Title: Dcxr (L-xylulose reductase), Rattus norvegicus

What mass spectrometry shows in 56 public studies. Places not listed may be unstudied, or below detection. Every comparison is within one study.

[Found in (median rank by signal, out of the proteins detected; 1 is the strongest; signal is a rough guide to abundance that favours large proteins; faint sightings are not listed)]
primary hepatocytes: #94 of 2200 (1 study)
kidney: #360 of 4000 (6 studies, 280 to 400)
liver: #380 of 3000 (14 studies, middle half 320 to 440)
kidney tubules: #600 of 5900 (1 study)
urine: #420 of 1900 (1 study)
left atrium: #810 of 5600 (1 study)
right atrium: #920 of 5700 (1 study)
glomerulus: #1100 of 6200 (1 study)
trigeminal ganglion: #1200 of 4800 (1 study)
heart: #1100 of 4100 (10 studies, middle half 1000 to 1900)
right ventricle: #1500 of 5300 (1 study)
NR8383 macrophages: #740 of 1300 (1 study)
submandibular gland: #1400 of 4700 (1 study)
cochlea: #970 of 2000 (1 study)
left ventricle: #1600 of 5400 (1 study)
thymus: #1500 of 3800 (1 study)
lung: #1800 of 5100 (3 studies, 1300 to 2400)
spleen: #1400 of 2600 (1 study)
NR8383 cells: #1800 of 3700 (2 studies, 900 to 2700)
prostate: #1800 of 3900 (1 study)
heart left ventricle: #1700 of 3300 (4 studies, 1100 to 1900)
skeletal muscle: #1800 of 3400 (1 study)
brain: #2500 of 5800 (2 studies, 1800 to 3300)
bone marrow mesenchymal stromal cells: #3000 of 7300 (1 study)
PC12 cells: #2200 of 3900 (1 study)
hippocampus: #3400 of 8500 (2 studies, 3000 to 3800)
spinal cord: #2800 of 5500 (2 studies, 2700 to 2900)
lateral septum: #2600 of 3800 (1 study)
frontal cortex: #3300 of 5800 (2 studies, 2700 to 3900)
neurointermediate lobe of pituitary: #4200 of 7400 (2 studies, 4200 to 4300)
cerebellum molecular layer: #3600 of 5100 (1 study)

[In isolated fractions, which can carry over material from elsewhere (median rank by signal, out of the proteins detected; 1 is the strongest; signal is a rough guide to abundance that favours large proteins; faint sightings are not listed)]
outer renal cortex, depleted of abundant proteins: #320 of 1500 (1 study)
juxtamedullary renal cortex, depleted of abundant proteins: #400 of 1500 (1 study)

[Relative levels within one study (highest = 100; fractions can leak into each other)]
left atrium 100, right atrium 81, right ventricle 43, left ventricle 38
kidney 100, liver 92, spleen 8, heart 6, down to testis 1
kidney 100, skeletal muscle 10, lung 7, testis 3
microvascular fragment spheroids 100, tumor cell spheroids 39, angiotumoroids 34

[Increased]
Tbx18 transduction vs GFP transduction — neonatal rat ventricular myocytes in culture — 1.7-fold (n=5)

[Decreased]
angiotumoroid (tumor cells plus microvascular fragments) vs microvascular fragment spheroid — angiotumoroids of primary rat breast tumor cells co-cultured with adipose-derived microvascular fragments in low-attachment culture vs spheroids of rat adipose-derived microvascular fragments grown in low-attachment culture — 2.9-fold (n=4)
pregnancy (day 18 of gestation) vs non-pregnant — liver of adult female Wistar rats — 1.6-fold (n=7)

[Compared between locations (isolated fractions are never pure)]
brain vs liver — Rattus norvegicus — 6.8-fold lower (n=3)
kidney vs lung — Rattus norvegicus — 22-fold higher (n=8, technical repeats)
tubules vs glomeruli, after ex vivo perifusion — Rattus norvegicus — 2.2-fold higher (n=3)
left atrium vs left ventricle — heart tissue of rats — 2.6-fold higher (n=3)
liver vs brain — Rattus norvegicus — 28-fold higher (n=8, technical repeats)
lung vs kidney — Rattus norvegicus — 15-fold lower (n=4)
right atrium vs right ventricle — heart tissue of rats — 1.9-fold higher (n=3)
leg muscle vs kidney — Rattus norvegicus — 9.2-fold lower (n=4)
testis vs liver, both fresh frozen — Rattus norvegicus — 37-fold lower (n=4)
testis vs kidney — Rattus norvegicus — 37-fold lower (n=4)
testis vs liver — Rattus norvegicus — 17-fold lower (n=3)